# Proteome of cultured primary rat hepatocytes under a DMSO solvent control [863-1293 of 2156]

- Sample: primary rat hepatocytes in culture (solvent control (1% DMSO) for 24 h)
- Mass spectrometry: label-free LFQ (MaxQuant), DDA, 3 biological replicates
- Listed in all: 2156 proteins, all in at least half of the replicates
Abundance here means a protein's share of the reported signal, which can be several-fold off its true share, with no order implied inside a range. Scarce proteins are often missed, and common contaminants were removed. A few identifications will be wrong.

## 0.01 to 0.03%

| Symbol | Name |
| --- | --- |
| A0A0G2JTN4 |  |
| A0A0G2JZC3 |  |
| A0A0G2K8W9 |  |
| A1m | Alpha-1-macroglobulin |
| Abcc2 | ATP-binding cassette sub-family C member 2 |
| Abce1 | ATP binding cassette subfamily E member 1 |
| Abracl |  |
| Acad8 | Acyl-CoA dehydrogenase family, member 8 |
| Acad9 | Complex I assembly factor ACAD9, mitochondrial |
| Acnat2 | Acyl-coenzyme A amino acid N-acyltransferase 2 |
| Acot1 | Acyl-coenzyme A thioesterase 1 |
| Acp1 | Low molecular weight phosphotyrosine protein phosphatase |
| Acp2 | Lysosomal acid phosphatase |
| Acsm5 | Acyl-coenzyme A synthetase ACSM5, mitochondrial |
| Actn1 | Alpha-actinin-1 |
| Actr1b | Beta-centractin |
| Actr2 | Actin-related protein 2 |
| Adi1 | Acireductone dioxygenase |
| Agl | Glycogen debranching enzyme |
| Agxt | Alanine--glyoxylate aminotransferase |
| Ahsa1 | Activator of 90 kDa heat shock protein ATPase homolog 1 |
| Ahsg | Alpha-2-HS-glycoprotein |
| Akr1e2 | 1,5-anhydro-D-fructose reductase |
| Aldh5a1 | Succinate-semialdehyde dehydrogenase, mitochondrial |
| Anxa11 | Annexin |
| Aox1 | Aldehyde oxidase 1 |
| Ap2a2 | AP-2 complex subunit alpha-2 |
| Apoa4 | Apolipoprotein A-IV |
| Arcn1 | Coatomer subunit delta |
| Arf6 | ADP-ribosylation factor 6 |
| Arl1 | ADP-ribosylation factor-like protein 1 |
| Arl6ip5 | PRA1 family protein 3 |
| Arpc1a | Actin-related protein 2/3 complex subunit 1A |
| Arpc2 | Actin-related protein 2/3 complex subunit 2 |
| Arpc3 | Actin-related protein 2/3 complex subunit 3 |
| Asgr2 | Asialoglycoprotein receptor 2 |
| Atp1b1 | Sodium/potassium-transporting ATPase subunit beta-1 |
| Atp6v1g1 | V-type proton ATPase subunit G |
| Bckdha | 2-oxoisovalerate dehydrogenase subunit alpha, mitochondrial |
| Bckdhb | 2-oxoisovalerate dehydrogenase subunit beta, mitochondrial |
| Blmh | Bleomycin hydrolase |
| C3 | Complement C3 |
| Ca2 | Carbonic anhydrase 2 |
| Camsap2 | Calmodulin-regulated spectrin-associated protein 2 |
| Cand1 | Cullin-associated NEDD8-dissociated protein 1 |
| Cbr1 | Carbonyl reductase [NADPH] 1 |
| Cbr4 | 3-oxoacyl-[acyl-carrier-protein] reductase |
| Cdv3 | Protein CDV3 homolog |
| Ceacam1 | Cell adhesion molecule CEACAM1 |
| Cers2 | Ceramide synthase 2 |
| Cfl2 | Cofilin 2 |
| Clic4 | Chloride intracellular channel protein 4 |
| Coasy | Bifunctional coenzyme A synthase |
| Copa | Coatomer subunit alpha |
| Copb1 | Coatomer subunit beta |
| Copb2 | Coatomer subunit beta' |
| Cope | Coatomer subunit epsilon |
| Copg1 | Coatomer subunit gamma-1 |
| Cops2 | COP9 signalosome complex subunit 2 |
| Cops7a |  |
| Coq5 | 2-methoxy-6-polyprenyl-1,4-benzoquinol methylase, mitochondrial |
| Cox7a2l | Cytochrome c oxidase subunit 7A2-like, mitochondrial |
| Cpne3 | Copine 3 |
| Cpox | Oxygen-dependent coproporphyrinogen-III oxidase, mitochondrial |
| Crip2 | Cysteine-rich protein 2 |
| Cryz | Quinone oxidoreductase |
| Csnk2b | Casein kinase II subunit beta |
| Cstb | Cystatin-B |
| Ctnna1 | Catenin alpha-1 |
| Ctsa |  |
| Ctsd | Cathepsin D |
| Ctsh | Pro-cathepsin H |
| Ctsl | Procathepsin L |
| Cyp2a2 | Cytochrome P450 2A2 |
| Cyp2d3 | Cytochrome P450 2D3 |
| Cyp3a2 | Cytochrome P450 3A2 |
| Cyp4f4 | Cytochrome P450 4F4 |
| Dao | D-amino-acid oxidase |
| Dars1 | Aspartate--tRNA ligase, cytoplasmic |
| Dazap1 | DAZ-associated protein 1 |
| Ddc | Aromatic-L-amino-acid decarboxylase |
| Ddx5 | Probable ATP-dependent RNA helicase DDX5 |
| Dhrs1 | Dehydrogenase/reductase SDR family member 1 |
| Dnaja1 | DnaJ homolog subfamily A member 1 |
| Dnaja2 | DnaJ homolog subfamily A member 2 |
| Dnajb11 | DnaJ homolog subfamily B member 11 |
| Dnajb4 | DnaJ heat shock protein family (Hsp40) member B4 |
| Dnpep | Aspartyl aminopeptidase |
| Dpp3 | Dipeptidyl peptidase 3 |
| Dst | Dystonin |
| Ehd1 | EH domain-containing protein 1 |
| Eif1a | Eukaryotic translation initiation factor 1A |
| Eif2s1 | Eukaryotic translation initiation factor 2 subunit 1 |
| Eif2s2 |  |
| Eif3a | Eukaryotic translation initiation factor 3 subunit A |
| Eif3c | Eukaryotic translation initiation factor 3 subunit C |
| Eif3d | Eukaryotic translation initiation factor 3 subunit D |
| Eif3e | Eukaryotic translation initiation factor 3 subunit E |
| Eif3f | Eukaryotic translation initiation factor 3 subunit F |
| Eif3h | Eukaryotic translation initiation factor 3 subunit H |
| Eif3j | Eukaryotic translation initiation factor 3 subunit J |
| Eif3m | Eukaryotic translation initiation factor 3 subunit M |
| Eif4b | Eukaryotic translation initiation factor 4B |
| Eif4e | Eukaryotic translation initiation factor 4E |
| Eif4g1 | Eukaryotic translation initiation factor 4 gamma 1 |
| Eif4h | Eukaryotic translation initiation factor 4H |
| Eif5 | Eukaryotic translation initiation factor 5 |
| Eif5b | Eukaryotic translation initiation factor 5B |
| Eif6 | Eukaryotic translation initiation factor 6 |
| Elob | Elongin-B |
| Eloc | Elongin-C |
| Emc2 | ER membrane protein complex subunit 2 |
| Emc8 | ER membrane protein complex subunit 8 |
| Enpep | Glutamyl aminopeptidase |
| Enpp1 | Ectonucleotide pyrophosphatase/phosphodiesterase family member 1 |
| Ephx2 | Bifunctional epoxide hydrolase 2 |
| Ergic1 | Endoplasmic reticulum-Golgi intermediate compartment protein |
| Etf1 | Eukaryotic peptide chain release factor subunit 1 |
| Farsa | Phenylalanine--tRNA ligase alpha subunit |
| Fdft1 | Squalene synthase |
| Fdx1 | Adrenodoxin, mitochondrial |
| Fgg | Fibrinogen gamma chain |
| Fggy | FGGY carbohydrate kinase domain-containing protein |
| Fis1 | Mitochondrial fission 1 protein |
| G6pc1 | Glucose-6-phosphatase catalytic subunit 1 |
| G6pdx | Glucose-6-phosphate 1-dehydrogenase |
| Galm | Galactose mutarotase |
| Gars1 | Glycine--tRNA ligase |
| Gas2 | Growth arrest-specific protein 2 |
| Gcat | Glycine C-acetyltransferase |
| Gclc | Glutamate--cysteine ligase catalytic subunit |
| Gda | Guanine deaminase |
| Gdi1 | Rab GDP dissociation inhibitor alpha |
| Glod4 | Glyoxalase domain-containing protein 4 |
| Glrx5 | Glutaredoxin-related protein 5, mitochondrial |
| Gls2 | Glutaminase liver isoform, mitochondrial |
| Gmppb |  |
| Gpd2 | Glycerol-3-phosphate dehydrogenase, mitochondrial |
| Gpx4 | Phospholipid hydroperoxide glutathione peroxidase |
| Gspt1 | G1 to S phase transition 1 |
| Gss | Glutathione synthetase |
| Gstt1 | Glutathione S-transferase theta-1 |
| H3-3b | Histone H3.3 |
| Hal | Histidine ammonia-lyase |
| Hebp1 | Heme-binding protein 1 |
| Hibch | 3-hydroxyisobutyryl-CoA hydrolase, mitochondrial |
| Hmgcs1 | Hydroxymethylglutaryl-CoA synthase, cytoplasmic |
| Hnrnpa1 | Heterogeneous nuclear ribonucleoprotein A1 |
| Hnrnpd | Heterogeneous nuclear ribonucleoprotein D0 |
| Hnrnph2 | Heterogeneous nuclear ribonucleoprotein H2 |
| Hnrnpl | Heterogeneous nuclear ribonucleoprotein L |
| Hnrnpu | Heterogeneous nuclear ribonucleoprotein U |
| Hpx | Hemopexin |
| Hspa1b/Hspa1a | Heat shock 70 kDa protein 1B |
| Hsph1 | Heat shock protein 105 kDa |
| Iba57 | Iron-sulfur cluster assembly factor IBA57, mitochondrial |
| Idi1 | Isopentenyl-diphosphate Delta-isomerase 1 |
| Ifi35 |  |
| Immt | MICOS complex subunit Mic60 |
| Isoc1 | Isochorismatase domain-containing protein 1 |
| Itih3 | Inter-alpha-trypsin inhibitor heavy chain H3 |
| Kars1 | Lysine--tRNA ligase |
| Kdelr2 | ER lumen protein-retaining receptor 2 |
| Krtcap2 | Dolichyl-diphosphooligosaccharide--protein glycosyltransferase subunit KCP2 |
| Kyat1 | Kynurenine--oxoglutarate transaminase 1 |
| Lasp1 | LIM and SH3 domain protein 1 |
| Lipa | Lysosomal acid lipase/cholesteryl ester hydrolase |
| Lypla2 | Acyl-protein thioesterase 2 |
| Macrod1 | ADP-ribose glycohydrolase MACROD1 |
| Magt1 | Dolichyl-diphosphooligosaccharide--protein glycosyltransferase subunit MAGT1 |
| Map2k2 | Dual specificity mitogen-activated protein kinase kinase 2 |
| Map4 | Microtubule-associated protein 4 |
| Mccc1 | Methylcrotonoyl-CoA carboxylase subunit alpha, mitochondrial |
| Mcfd2 | Multiple coagulation factor deficiency protein 2 homolog |
| Mix23 | Protein MIX23 |
| Mmut | Methylmalonyl-CoA mutase, mitochondrial |
| Mogs | Mannosyl-oligosaccharide glucosidase |
| Mpv17 | Mitochondrial inner membrane protein Mpv17 |
| Msmo1 | Methylsterol monooxygenase 1 |
| Msra | Mitochondrial peptide methionine sulfoxide reductase |
| Mt-nd2 | NADH-ubiquinone oxidoreductase chain 2 |
| Mtx2 | Metaxin 2 |
| Mvd | Diphosphomevalonate decarboxylase |
| Mycbp |  |
| Myh10 | Myosin-10 |
| Nampt | Nicotinamide phosphoribosyltransferase |
| Nap1l1 | Nucleosome assembly protein 1-like 1 |
| Napa | Alpha-soluble NSF attachment protein |
| Nat8f4 | N-acetyltransferase 8 (GCN5-related) family member 4 |
| Naxe | NAD(P)H-hydrate epimerase |
| Ndufa3 | NADH dehydrogenase [ubiquinone] 1 alpha subcomplex subunit 3 |
| Ndufa7 | NADH dehydrogenase [ubiquinone] 1 alpha subcomplex subunit 7 |
| Ndufb6 |  |
| Nedd8 | Ubiquitin-like protein NEDD8 |
| Nln | Neurolysin, mitochondrial |
| Nme3 | Nucleoside diphosphate kinase |
| Nomo1 | Nodal modulator 1 |
| Nqo2 | Ribosyldihydronicotinamide dehydrogenase [quinone] |
| Nt5c2 | Cytosolic purine 5'-nucleotidase |
| Nucb1 | Nucleobindin-1 |
| Nutf2 | Nuclear transport factor 2 |
| Ociad1 | OCIA domain-containing protein 1 |
| Oplah | 5-oxoprolinase |
| P81828 | Urinary protein 2 |
| Pa2g4 | Proliferation-associated protein 2G4 |
| Pafah1b2 | Platelet-activating factor acetylhydrolase IB subunit alpha2 |
| Pdcd6ip | Programmed cell death 6-interacting protein |
| Pfkfb1 | 6-phosphofructo-2-kinase/fructose-2,6-bisphosphatase 1 |
| Phyhd1 | Phytanoyl-CoA dioxygenase domain-containing protein 1 |
| Pipox | Pipecolic acid oxidase |
| Plaa | Phospholipase A-2-activating protein |
| Plin2 | Perilipin |
| Pmm2 | Phosphomannomutase |
| Ppcs | Phosphopantothenate--cysteine ligase |
| Ppid | Peptidyl-prolyl cis-trans isomerase D |
| Ppp1cb | Serine/threonine-protein phosphatase PP1-beta catalytic subunit |
| Prep | Prolyl endopeptidase |
| Prkar1a | cAMP-dependent protein kinase type I-alpha regulatory subunit |
| Prodh | Proline dehydrogenase |
| Prpf19 | Pre-mRNA-processing factor 19 |
| Prps1 | Ribose-phosphate pyrophosphokinase 1 |
| Prrc1 | Protein PRRC1 |
| Prxl2a | Peroxiredoxin-like 2A |
| Psmb4 | Proteasome subunit beta type-4 |
| Psmb6 | Proteasome subunit beta type-6 |
| Psmb8 | Proteasome subunit beta type-8 |
| Psmc2 | 26S proteasome regulatory subunit 7 |
| Psmc3 | 26S proteasome regulatory subunit 6A |
| Psmc4 | 26S proteasome regulatory subunit 6B |
| Psmc5 | 26S proteasome regulatory subunit 8 |
| Psmd11 | 26S proteasome non-ATPase regulatory subunit 11 |
| Psmd12 | 26S proteasome non-ATPase regulatory subunit 12 |
| Psmd3 |  |
| Psmd5 | 26S proteasome non-ATPase regulatory subunit 5 |
| Psmd6 | 26S proteasome non-ATPase regulatory subunit 6 |
| Psmd8 | 26S proteasome non-ATPase regulatory subunit 8 |
| Ptgr2 | Prostaglandin reductase 2 |
| Ptgr3 | 15-oxoprostaglandin 13-reductase |
| Rab14 | Ras-related protein Rab-14 |
| Rab1b | Ras-related protein Rab-1B |
| Rab2a | Ras-related protein Rab-2A |
| Rab5c | small monomeric GTPase |
| Rac1 | Ras-related C3 botulinum toxin substrate 1 |
| Rap1b | Ras-related protein Rap-1b |
| Rars1 | Arginine--tRNA ligase, cytoplasmic |
| Rbpms | RNA-binding protein with multiple splicing |
| Rdh11 | NADP-retinol dehydrogenase |
| Rer1 | Protein RER1 |
| Rmdn2 | Regulator of microtubule dynamics protein 2 |
| Rmnd1 | Required for meiotic nuclear division 1 homolog |
| Rsu1 | Ras suppressor protein 1 |
| RT1-Aw2 | Class I histocompatibility antigen, Non-RT1.A alpha-1 chain |
| Rtcb | RNA-splicing ligase RtcB homolog |
| Rtn3 | Reticulon-3 |
| S100a10 | Protein S100-A10 |
| Sacm1l | Phosphatidylinositol-3-phosphatase SAC1 |
| Sars1 | Serine--tRNA ligase, cytoplasmic |
| Scly | Selenocysteine lyase |
| Sec11a | Signal peptidase complex catalytic subunit SEC11A |
| Sec24d | SEC24 homolog D, COPII coat complex component |
| Sec31a | Protein transport protein Sec31A |
| Sec61b |  |
| Sephs1 | Selenide, water dikinase 1 |
| Serbp1 | SERPINE1 mRNA-binding protein 1 |
| Serpina3l | Serine protease inhibitor A3L |
| Serpinc1 | Antithrombin-III |
| Sh3bgrl | SH3 domain-binding glutamic acid-rich-like protein |
| Sirt3 | NAD-dependent protein deacetylase |
| Skp1 | S-phase kinase-associated protein 1 |
| Slc2a2 | Solute carrier family 2, facilitated glucose transporter member 2 |
| Slc33a1 | Acetyl-coenzyme A transporter 1 |
| Slc39a7 | Zinc transporter SLC39A7 |
| Slc67a1 | Solute carrier family 22 member 18 |
| Snrpd3 | Small nuclear ribonucleoprotein Sm D3 |
| Snrpe | Small nuclear ribonucleoprotein E |
| Snrpn/Snrpb | Small nuclear ribonucleoprotein-associated protein N |
| Spcs3 | Signal peptidase complex subunit 3 |
| Sptan1 | Spectrin alpha chain, non-erythrocytic 1 |
| Sri | LOC683667 protein |
| Srp68 | Signal recognition particle subunit SRP68 |
| Srprb | Signal recognition particle receptor subunit beta |
| Srsf1 | Serine/arginine-rich splicing factor 1 |
| Srsf3 | Serine/arginine-rich splicing factor 3 |
| Srsf6 | Serine/arginine-rich splicing factor 6 |
| Srxn1 | Sulfiredoxin-1 |
| Stat3 | Signal transducer and activator of transcription 3 |
| Stbd1 | Starch-binding domain-containing protein 1 |
| Stoml2 | Stomatin-like protein 2, mitochondrial |
| Tapbp | TAP binding protein |
| Tardbp |  |
| Them7 | Thioesterase superfamily member 7 |
| Timm44 | Mitochondrial import inner membrane translocase subunit TIM44 |
| Timm9 | Mitochondrial import inner membrane translocase subunit Tim9 |
| Tm7sf2 |  |
| Tm9sf2 | Transmembrane 9 superfamily member 2 |
| Tm9sf3 | Transmembrane 9 superfamily member |
| Tmem126a | Transmembrane protein 126A |
| Tmem33 | Transmembrane protein 33 |
| Tmem38b | Trimeric intracellular cation channel type B |
| Tmt1a | Thiol methyltransferase 1A |
| Tomm70 | Mitochondrial import receptor subunit TOM70 |
| Tpp1 | Tripeptidyl-peptidase 1 |
| Tpp2 | Tripeptidyl-peptidase 2 |
| Tram1 | Translocating chain-associated membrane protein 1 |
| Txndc5 | Thioredoxin domain-containing protein 5 |
| Txnrd2 | Thioredoxin reductase 2, mitochondrial |
| Uba2 | SUMO-activating enzyme subunit 2 |
| Ufc1 | Ubiquitin-fold modifier-conjugating enzyme 1 |
| Ufm1 | Ubiquitin-fold modifier 1 |
| Ugt1a7 | UDP-glucuronosyltransferase 1A7 |
| Uox | Uricase |
| Upf1 | Regulator of nonsense transcripts 1 |
| Uso1 | General vesicular transport factor p115 |
| Usp5 | Ubiquitin carboxyl-terminal hydrolase |
| Vapa | Vesicle-associated membrane protein-associated protein A |
| Vapb | Vesicle-associated membrane protein-associated protein B |
| Vcl | Vinculin |
| Vmp1 | Vacuole membrane protein 1 |
| Vps29 | Vacuolar protein sorting-associated protein 29 |
| Vps35 | Vacuolar protein sorting-associated protein 35 |
| Yars1 | Tyrosine--tRNA ligase, cytoplasmic |
| Ybx1/Ybx3 | Y-box-binding protein 1 |
| Zbed5 | Zinc finger BED-type containing 5 |

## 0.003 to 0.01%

| Gene | Protein |
| --- | --- |
| A0A0G2JUJ9 |  |
| A0A0G2K1N9 |  |
| Abca8a | ATP-binding cassette, subfamily A (ABC1), member 8a |
| Acot13 | Acyl-CoA thioesterase 13 |
| Adrm1 | Proteasomal ubiquitin receptor ADRM1 |
| Afdn | Afadin |
| Agt | Angiotensinogen |
| Ak3 | GTP:AMP phosphotransferase AK3, mitochondrial |
| Anpep | Aminopeptidase N |
| Anxa5 | Annexin A5 |
| Aox3 | Aldehyde oxidase 3 |
| Ap2b1 | AP-2 complex subunit beta |
| Ap2m1 | AP-2 complex subunit mu |
| Ap2s1 | AP-2 complex subunit sigma |
| Apoa1 | Apolipoprotein A-I |
| Apool | MICOS complex subunit |
| Arpc5 | Actin-related protein 2/3 complex subunit 5 |
| B0BNC9 | Quinone oxidoreductase-like protein 2 |
| Capza2 | F-actin-capping protein subunit alpha-2 |
| Capzb | F-actin-capping protein subunit beta |
| Cast | Calpastatin |
| Cdipt | CDP-diacylglycerol--inositol 3-phosphatidyltransferase |
| Ces1c | Carboxylesterase 1C |
| Cisd2 | CDGSH iron sulfur domain 2 |
| Clta | Clathrin light chain A |
| Clybl | Citramalyl-CoA lyase, mitochondrial |
| Cnn3 | Calponin-3 |
| Comtd1 | Catechol-O-methyltransferase domain containing 1 |
| Coq8a | Atypical kinase COQ8A, mitochondrial |
| Cpped1 | Serine/threonine-protein phosphatase CPPED1 |
| Crym | Ketimine reductase mu-crystallin |
| Ctnnd1 | Catenin delta 1 |
| Cyp2c55 | Cytochrome P450 2C55 |
| Ddx1 | ATP-dependent RNA helicase DDX1 |
| Dnph1 | 5-hydroxymethyl-dUMP N-hydrolase |
| Ebpl | EBP like |
| Eif3g | Eukaryotic translation initiation factor 3 subunit G |
| Eif3l | Eukaryotic translation initiation factor 3 subunit L |
| Emc1 | ER membrane protein complex subunit 1 |
| Emc3 | ER membrane protein complex subunit 3 |
| Erlin2 | Erlin-2 |
| F2 | Prothrombin |
| Fkbp3 | Peptidyl-prolyl cis-trans isomerase |
| Flnb | Filamin B |
| Gcn1 | Stalled ribosome sensor GCN1 |
| Gfus | GDP-L-fucose synthase |
| Gorasp2 | Golgi reassembly-stacking protein 2 |
| Hdgf | Hepatoma-derived growth factor |
| Hsd17b8 | (3R)-3-hydroxyacyl-CoA dehydrogenase |
| Hsdl2 | Hydroxysteroid dehydrogenase-like protein 2 |
| Iars1 | Isoleucine--tRNA ligase, cytoplasmic |
| Idh3g | Isocitrate dehydrogenase [NAD] subunit gamma 1, mitochondrial |
| Ier3ip1 | Immediate early response 3-interacting protein 1 |
| Ilk | Scaffold protein ILK |
| Ilvbl | 2-hydroxyacyl-CoA lyase 2 |
| Inhca | Inhibitor of carbonic anhydrase |
| Ipo7 | Importin 7 |
| Itgb1 | Integrin beta-1 |
| Lactb2 | Endoribonuclease LACTB2 |
| Mars1 | Methionine--tRNA ligase, cytoplasmic |
| Mecr | Enoyl-[acyl-carrier-protein] reductase, mitochondrial |
| Micos10 | MICOS complex subunit Mic10 |
| Mlycd | Malonyl-CoA decarboxylase, mitochondrial |
| Mpdu1 | Mannose-P-dolichol utilization defect 1 protein |
| Mug1 | Murinoglobulin-1 |
| Mup4-ps8 | Lipocalin/cytosolic fatty-acid binding domain-containing protein |
| Ncln | BOS complex subunit NCLN |
| Npepps | Aminopeptidase |
| Nsfl1c | NSFL1 cofactor p47 |
| Nudt19 | Acyl-coenzyme A diphosphatase NUDT19 |
| Ola1 | Obg-like ATPase 1 |
| Pacsin2 | Protein kinase C and casein kinase substrate in neurons 2 protein |
| Parp14 | Poly [ADP-ribose] polymerase |
| Pars2 | Probable proline--tRNA ligase, mitochondrial |
| Pdxdc1 | Pyridoxal-dependent decarboxylase domain-containing protein 1 |
| Pex14 | Peroxisomal membrane protein PEX14 |
| Pmpca | Mitochondrial-processing peptidase subunit alpha |
| Pnpo | Pyridoxine-5'-phosphate oxidase |
| Psmb5 | Proteasome subunit beta type-5 |
| Psmb9 | Proteasome subunit beta type-9 |
| Rab18 | Ras-related protein Rab-18 |
| Ranbp1 | RAN binding protein 1 |
| Scpep1 | Retinoid-inducible serine carboxypeptidase |
| Sdf2l1 | Stromal cell-derived factor 2-like 1 |
| Sec24a | SEC24 homolog A, COPII coat complex component |
| Serpina3k | Serine protease inhibitor A3K |
| Snx3 | Sorting nexin-3 |
| Ssb | Lupus La protein homolog |
| St6gal1 | Beta-galactoside alpha-2,6-sialyltransferase 1 |
| Strap | Serine-threonine kinase receptor-associated protein |
| Sub1 | Activated RNA polymerase II transcriptional coactivator p15 |
| Tagln2 | Transgelin-2 |
| Tfg | RCG52996, isoform CRA_a |
| Timm50 | Mitochondrial import inner membrane translocase subunit TIM50 |
| Timm8b | Mitochondrial import inner membrane translocase subunit Tim8 B |
| Tln1 | Talin 1 |
| Tmem19 | Transmembrane protein 19 |
| Tmem256 | Transmembrane protein 256 |
| Tomm22 | Mitochondrial import receptor subunit TOM22 homolog |
| Tpmt | Thiopurine S-methyltransferase |
| Tpx2 | TPX2, microtubule nucleation factor |
| Ube2z | Ubiquitin-conjugating enzyme E2 Z |
| Umps |  |
| Uqcr11 | Cytochrome b-c1 complex subunit 10 |
| Urod | Uroporphyrinogen decarboxylase |
| Vps26a | Vacuolar protein sorting-associated protein 26A |
| Vwa5a | von Willebrand factor A domain-containing protein 5A |
| Xpo1 | Exportin-1 |